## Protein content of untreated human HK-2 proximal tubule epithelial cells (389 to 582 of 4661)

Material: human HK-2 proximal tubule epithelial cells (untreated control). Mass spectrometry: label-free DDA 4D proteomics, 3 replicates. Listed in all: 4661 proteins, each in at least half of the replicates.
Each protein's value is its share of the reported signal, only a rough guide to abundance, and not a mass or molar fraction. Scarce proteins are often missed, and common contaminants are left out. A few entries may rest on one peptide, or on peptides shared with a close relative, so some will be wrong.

389. EZR – Ezrin [P15311] [0.038%]
390. TPM1 – Tropomyosin alpha-1 chain [P09493] [0.037%]
391. FABP5 – Fatty acid-binding protein 5 [Q01469] [0.037%]
392. SUB1 – Activated RNA polymerase II transcriptional coactivator p15 [P53999] [0.037%]
393. SDHA – Succinate dehydrogenase [ubiquinone] flavoprotein subunit, mitochondrial [P31040] [0.037%]
394. ATP5MK – ATP synthase F(0) complex subunit k, mitochondrial [Q96IX5] [0.037%]
395. RPS10-NUDT3 – RPS10-NUDT3 readthrough [100529239] [0.036%]
396. ACO2 – Aconitate hydratase, mitochondrial [Q99798] [0.036%]
397. PPA1 – Inorganic pyrophosphatase [Q15181] [0.036%]
398. CD44 – CD44 antigen [P16070] [0.036%]
399. SNRPF – Small nuclear ribonucleoprotein F [P62306] [0.036%]
400. VAMP8 – Vesicle-associated membrane protein 8 [Q9BV40] [0.036%, seen in 2 of 3]
401. SLC2A1 – Solute carrier family 2, facilitated glucose transporter member 1 [P11166] [0.036%]
402. KPNB1 – Importin subunit beta-1 [Q14974] [0.036%]
403. CLIC4 – Chloride intracellular channel protein 4 [Q9Y696] [0.035%]
404. P4HA2 – Prolyl 4-hydroxylase subunit alpha-2 [O15460] [0.035%]
405. H2BC3 – Histone H2B type 1-B [P33778] [0.035%]
406. VAT1 – Synaptic vesicle membrane protein VAT-1 homolog [Q99536] [0.035%]
407. VAPB – Vesicle-associated membrane protein-associated protein B/C [O95292] [0.035%]
408. UQCRC1 – Cytochrome b-c1 complex subunit 1, mitochondrial [P31930] [0.034%]
409. RPS24 – Small ribosomal subunit protein eS24 [P62847] [0.034%]
410. CCT3 – T-complex protein 1 subunit gamma [P49368] [0.034%]
411. BASP1 – Brain acid soluble protein 1 [P80723] [0.034%]
412. PHGDH – D-3-phosphoglycerate dehydrogenase [O43175] [0.034%]
413. RPL18A – Large ribosomal subunit protein eL20 [Q02543] [0.034%]
414. SLC30A1 – Proton-coupled zinc antiporter SLC30A1 [Q9Y6M5] [0.034%]
415. COX5A – Cytochrome c oxidase subunit 5A, mitochondrial [P20674] [0.034%]
416. EIF1B – Eukaryotic translation initiation factor 1b [O60739] [0.034%]
417. CBX1 – Chromobox protein homolog 1 [P83916] [0.034%]
418. CACYBP – Calcyclin-binding protein [Q9HB71] [0.033%]
419. ANP32E – Acidic leucine-rich nuclear phosphoprotein 32 family member E [Q9BTT0] [0.033%]
420. CSTB – Cystatin-B [P04080] [0.033%]
421. ACAA2 – 3-ketoacyl-CoA thiolase, mitochondrial [P42765] [0.033%]
422. MANF – Mesencephalic astrocyte-derived neurotrophic factor [P55145] [0.033%]
423. MRPL41 – Large ribosomal subunit protein mL41 [Q8IXM3] [0.033%]
424. ARF4 – ADP-ribosylation factor 4 [P18085] [0.033%]
425. ERP44 – Endoplasmic reticulum resident protein 44 [Q9BS26] [0.033%]
426. COX6B1 – Cytochrome c oxidase subunit 6B1 [P14854] [0.033%]
427. TOMM22 – Mitochondrial import receptor subunit TOM22 homolog [Q9NS69] [0.032%]
428. PLEC – Plectin [Q15149] [0.032%]
429. RANBP3 – Ran-binding protein 3 [Q9H6Z4] [0.032%]
430. HDGF – Hepatoma-derived growth factor [P51858] [0.032%]
431. NNMT – Nicotinamide N-methyltransferase [P40261] [0.032%]
432. IKBIP – Inhibitor of nuclear factor kappa-B kinase-interacting protein [Q70UQ0] [0.032%]
433. GRPEL1 – GrpE protein homolog 1, mitochondrial [Q9HAV7] [0.032%]
434. ARF5 – ADP-ribosylation factor 5 [P84085] [0.032%]
435. RPS19 – Small ribosomal subunit protein eS19 [P39019] [0.032%]
436. RPS3A – Small ribosomal subunit protein eS1 [P61247] [0.032%]
437. PCBP1 – Poly(rC)-binding protein 1 [Q15365] [0.032%]
438. LAMP2 – Lysosome-associated membrane glycoprotein 2 [P13473] [0.032%]
439. SEPTIN2 – Septin-2 [Q15019] [0.032%]
440. RAB11A – Ras-related protein Rab-11A [P62491] [0.032%]
441. LRPAP1 – Alpha-2-macroglobulin receptor-associated protein [P30533] [0.031%]
442. EIF3G – Eukaryotic translation initiation factor 3 subunit G [O75821] [0.031%]
443. RPL19 – Large ribosomal subunit protein eL19 [P84098] [0.031%]
444. COMT – Catechol O-methyltransferase [P21964] [0.031%]
445. FBL – rRNA 2'-O-methyltransferase fibrillarin [P22087] [0.031%]
446. COX6A1 – Cytochrome c oxidase subunit 6A1, mitochondrial [P12074] [0.031%]
447. FKBP10 – Peptidyl-prolyl cis-trans isomerase FKBP10 [Q96AY3] [0.031%]
448. RPS2 – Small ribosomal subunit protein uS5 [P15880] [0.031%]
449. FH – Fumarate hydratase, mitochondrial [P07954] [0.031%]
450. CUTA – Protein CutA [O60888] [0.031%]
451. SND1 – Staphylococcal nuclease domain-containing protein 1 [Q7KZF4] [0.031%]
452. ALYREF – THO complex subunit 4 [Q86V81] [0.03%]
453. SQOR – Sulfide:quinone oxidoreductase, mitochondrial [Q9Y6N5] [0.03%]
454. FSCN1 – Fascin [Q16658] [0.03%]
455. MCU – Calcium uniporter protein, mitochondrial [Q8NE86] [0.03%]
456. RBBP4 – Histone-binding protein RBBP4 [Q09028] [0.03%]
457. RBM10 – RNA binding motif protein 10 [8241] [0.03%]
458. SNRNP70 – U1 small nuclear ribonucleoprotein 70 kDa [P08621] [0.03%]
459. NT5E – 5'-nucleotidase [P21589] [0.03%]
460. ATP1A1 – Sodium/potassium-transporting ATPase subunit alpha-1 [P05023] [0.03%]
461. SET – Protein SET [Q01105] [0.03%]
462. MYO1C – Unconventional myosin-Ic [O00159] [0.03%]
463. PDHB – Pyruvate dehydrogenase E1 component subunit beta, mitochondrial [P11177] [0.03%]
464. RPL27 – Large ribosomal subunit protein eL27 [P61353] [0.029%]
465. FXR1 – RNA-binding protein FXR1 [P51114] [0.029%]
466. AIFM1 – Apoptosis-inducing factor 1, mitochondrial [O95831] [0.029%]
467. ETFB – Electron transfer flavoprotein subunit beta [P38117] [0.029%]
468. COX2 – cytochrome c oxidase subunit II [4513] [0.029%]
469. SF3B2 – Splicing factor 3B subunit 2 [Q13435] [0.029%]
470. NDUFA5 – NADH dehydrogenase [ubiquinone] 1 alpha subcomplex subunit 5 [Q16718] [0.029%]
471. LMAN1 – Protein ERGIC-53 [P49257] [0.029%]
472. RPS29 – Small ribosomal subunit protein uS14 [P62273] [0.029%]
473. MCFD2 – Multiple coagulation factor deficiency protein 2 [Q8NI22] [0.029%]
474. DSTN – Destrin [P60981] [0.029%]
475. FN1 – Fibronectin [P02751] [0.029%]
476. SLC25A4 – ADP/ATP translocase 1 [P12235] [0.029%]
477. ACSL4 – Long-chain-fatty-acid--CoA ligase 4 [O60488] [0.029%]
478. ARL6IP5 – PRA1 family protein 3 [O75915] [0.029%]
479. ANXA5 – Annexin A5 [P08758] [0.029%]
480. SRP14 – Signal recognition particle 14 kDa protein [P37108] [0.028%]
481. LRPPRC – Leucine-rich PPR motif-containing protein, mitochondrial [P42704] [0.028%]
482. GOLT1B – Vesicle transport protein GOT1B [Q9Y3E0] [0.028%]
483. RAB11B – Ras-related protein Rab-11B [Q15907] [0.028%]
484. LSM2 – U6 snRNA-associated Sm-like protein LSm2 [Q9Y333] [0.028%]
485. BCAP31 – B-cell receptor-associated protein 31 [P51572] [0.028%]
486. GNB2 – Guanine nucleotide-binding protein G(I)/G(S)/G(T) subunit beta-2 [P62879] [0.028%]
487. SRSF9 – Serine/arginine-rich splicing factor 9 [Q13242] [0.028%]
488. ACTR3 – Actin-related protein 3 [P61158] [0.028%]
489. RPL10 – Large ribosomal subunit protein uL16 [P27635] [0.028%]
490. MRPL52 – Large ribosomal subunit protein mL52 [Q86TS9] [0.028%]
491. DDOST – Dolichyl-diphosphooligosaccharide--protein glycosyltransferase 48 kDa subunit [P39656] [0.028%]
492. TFRC – Transferrin receptor protein 1 [P02786] [0.028%]
493. ELOVL5 – Very long chain fatty acid elongase 5 [Q9NYP7] [0.028%]
494. PPP4R4 – Serine/threonine-protein phosphatase 4 regulatory subunit 4 [Q6NUP7] [0.028%]
495. RAB14 – Ras-related protein Rab-14 [P61106] [0.027%]
496. KHSRP – Far upstream element-binding protein 2 [Q92945] [0.027%]
497. NAP1L1 – Nucleosome assembly protein 1-like 1 [P55209] [0.027%]
498. CHORDC1 – Cysteine and histidine-rich domain-containing protein 1 [Q9UHD1] [0.027%]
499. RPS18 – Small ribosomal subunit protein uS13 [P62269] [0.027%]
500. LONP1 – Lon protease homolog, mitochondrial [P36776] [0.027%]
501. ITGB1 – Integrin beta-1 [P05556] [0.027%]
502. ELAVL1 – ELAV-like protein 1 [Q15717] [0.026%]
503. LSM8 – U6 snRNA-associated Sm-like protein LSm8 [O95777] [0.026%]
504. EIF2S3 – Eukaryotic translation initiation factor 2 subunit 3 [P41091] [0.026%]
505. HADH – Hydroxyacyl-coenzyme A dehydrogenase, mitochondrial [Q16836] [0.026%]
506. ATP1B1 – Sodium/potassium-transporting ATPase subunit beta-1 [P05026] [0.026%]
507. ARPC2 – Actin-related protein 2/3 complex subunit 2 [O15144] [0.026%]
508. SUCLG1 – Succinate--CoA ligase [ADP/GDP-forming] subunit alpha, mitochondrial [P53597] [0.026%]
509. NME1 – Nucleoside diphosphate kinase A [P15531] [0.026%]
510. PSMA7 – Proteasome subunit alpha type-7 [O14818] [0.026%]
511. LGALS3 – Galectin-3 [P17931] [0.026%]
512. RRBP1 – Ribosome-binding protein 1 [Q9P2E9] [0.026%]
513. U2AF1 – Splicing factor U2AF 35 kDa subunit [Q01081] [0.026%]
514. RPS11 – Small ribosomal subunit protein uS17 [P62280] [0.026%]
515. ARPC1B – Actin-related protein 2/3 complex subunit 1B [O15143] [0.026%]
516. DHX15 – ATP-dependent RNA helicase DHX15 [O43143] [0.026%]
517. WDR5 – WD repeat-containing protein 5 [P61964] [0.026%]
518. AIMP1 – Aminoacyl tRNA synthase complex-interacting multifunctional protein 1 [Q12904] [0.026%]
519. UBE2I – SUMO-conjugating enzyme UBC9 [P63279] [0.026%]
520. PABPC1 – Polyadenylate-binding protein 1 [P11940] [0.026%]
521. LACTB2 – Endoribonuclease LACTB2 [Q53H82] [0.025%]
522. SLC3A2 – Amino acid transporter heavy chain SLC3A2 [P08195] [0.025%]
523. MIF – Macrophage migration inhibitory factor [P14174] [0.025%]
524. RNPS1 – RNA-binding protein with serine-rich domain 1 [Q15287] [0.025%]
525. APMAP – Adipocyte plasma membrane-associated protein [Q9HDC9] [0.025%]
526. S100A13 – Protein S100-A13 [Q99584] [0.025%]
527. SRSF11 – Serine/arginine-rich splicing factor 11 [Q05519] [0.025%]
528. HADHB – Trifunctional enzyme subunit beta, mitochondrial [P55084] [0.025%]
529. UQCRFS1 – Cytochrome b-c1 complex subunit Rieske, mitochondrial [P47985] [0.025%]
530. SEC22B – Vesicle-trafficking protein SEC22b [O75396] [0.025%]
531. PA2G4 – Proliferation-associated protein 2G4 [Q9UQ80] [0.024%]
532. RPS16 – Small ribosomal subunit protein uS9 [P62249] [0.024%]
533. ANP32A – Acidic leucine-rich nuclear phosphoprotein 32 family member A [P39687] [0.024%]
534. ATP2A2 – Sarcoplasmic/endoplasmic reticulum calcium ATPase 2 [P16615] [0.024%]
535. CNN3 – Calponin-3 [Q15417] [0.024%]
536. MGST3 – Glutathione S-transferase 3, mitochondrial [O14880] [0.024%]
537. SARNP – SAP domain-containing ribonucleoprotein [P82979] [0.024%]
538. DDX21 – Nucleolar RNA helicase 2 [Q9NR30] [0.024%]
539. FUBP1 – Far upstream element-binding protein 1 [Q96AE4] [0.024%]
540. RAP1B – Ras-related protein Rap-1b [P61224] [0.024%]
541. EIF4A2 – Eukaryotic initiation factor 4A-II [Q14240] [0.024%]
542. CAV1 – Caveolin-1 [Q03135] [0.024%]
543. BTF3 – Transcription factor BTF3 [P20290] [0.024%]
544. SSR1 – Translocon-associated protein subunit alpha [P43307] [0.024%]
545. ALDH18A1 – Delta-1-pyrroline-5-carboxylate synthase [P54886] [0.024%]
546. PTTG1IP – Pituitary tumor-transforming gene 1 protein-interacting protein [P53801] [0.024%]
547. HM13 – Signal peptide peptidase [Q8TCT9] [0.024%]
548. SELENOM – Selenoprotein M [Q8WWX9] [0.024%]
549. PARP1 – Poly [ADP-ribose] polymerase 1 [P09874] [0.024%]
550. IMMT – MICOS complex subunit MIC60 [Q16891] [0.023%]
551. PPP1CB – Serine/threonine-protein phosphatase PP1-beta catalytic subunit [P62140] [0.023%]
552. EEF1E1 – Eukaryotic translation elongation factor 1 epsilon-1 [O43324] [0.023%]
553. HNRNPCL1 – Heterogeneous nuclear ribonucleoprotein C-like 1 [O60812] [0.023%]
554. ALDH7A1 – Alpha-aminoadipic semialdehyde dehydrogenase [P49419] [0.023%]
555. PAICS – Bifunctional phosphoribosylaminoimidazole carboxylase/phosphoribosylaminoimidazole succinocarboxamide synthetase [P22234] [0.023%]
556. HNRNPCL3 – Heterogeneous nuclear ribonucleoprotein C-like 3 [B7ZW38] [0.023%]
557. DNAJB11 – DnaJ homolog subfamily B member 11 [Q9UBS4] [0.023%]
558. HNRNPCL4 – Heterogeneous nuclear ribonucleoprotein C-like 4 [P0DMR1] [0.023%]
559. SF3A2 – Splicing factor 3A subunit 2 [Q15428] [0.023%]
560. HYOU1 – Hypoxia up-regulated protein 1 [Q9Y4L1] [0.023%]
561. MARCKS – Myristoylated alanine-rich C-kinase substrate [P29966] [0.023%]
562. RUVBL1 – RuvB-like 1 [Q9Y265] [0.023%]
563. H2BC5 – Histone H2B type 1-D [P58876] [0.023%]
564. CYRIB – CYFIP-related Rac1 interactor B [Q9NUQ9] [0.023%]
565. PDAP1 – 28 kDa heat- and acid-stable phosphoprotein [Q13442] [0.023%]
566. RAB21 – Ras-related protein Rab-21 [Q9UL25] [0.023%]
567. PPP1CC – Serine/threonine-protein phosphatase PP1-gamma catalytic subunit [P36873] [0.023%]
568. H2AC21 – Histone H2A type 2-B [Q8IUE6] [0.022%]
569. RAP1A – Ras-related protein Rap-1A [P62834] [0.022%]
570. DDX18 – ATP-dependent RNA helicase DDX18 [Q9NVP1] [0.022%]
571. TARDBP – TAR DNA-binding protein 43 [Q13148] [0.022%]
572. NIPSNAP1 – Protein NipSnap homolog 1 [Q9BPW8] [0.022%]
573. NHP2 – H/ACA ribonucleoprotein complex subunit 2 [Q9NX24] [0.022%]
574. NAA50 – N-alpha-acetyltransferase 50 [Q9GZZ1] [0.022%]
575. PKLR – Pyruvate kinase PKLR [P30613] [0.022%]
576. EPRS1 – Bifunctional glutamate/proline--tRNA ligase [P07814] [0.022%]
577. LASP1 – LIM and SH3 domain protein 1 [Q14847] [0.022%]
578. PLOD2 – Procollagen-lysine,2-oxoglutarate 5-dioxygenase 2 [O00469] [0.022%]
579. PGRMC1 – Membrane-associated progesterone receptor component 1 [O00264] [0.022%]
580. CNN2 – Calponin-2 [Q99439] [0.022%]
581. VDAC3 – Non-selective voltage-gated ion channel VDAC3 [Q9Y277] [0.022%]
582. ATL3 – Atlastin-3 [Q6DD88] [0.022%]